Os02g0276400 – Os02g0276400 protein, Oryza sativa

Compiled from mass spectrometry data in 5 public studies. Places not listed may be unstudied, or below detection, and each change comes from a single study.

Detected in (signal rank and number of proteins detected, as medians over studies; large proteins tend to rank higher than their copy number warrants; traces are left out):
• seed: rank 2300 of 6000 (1 study)
• leaf: rank 3000 of 7700 (4 studies, 2000 to 3400)
• shoot (Oryza sativa with Rhizoctonia solani): rank 2300 of 4300 (1 study)
• shoot: rank 2400 of 4300 (1 study)

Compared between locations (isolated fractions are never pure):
• Oryza sativa; seed vs leaf: 1.6× higher (n=3)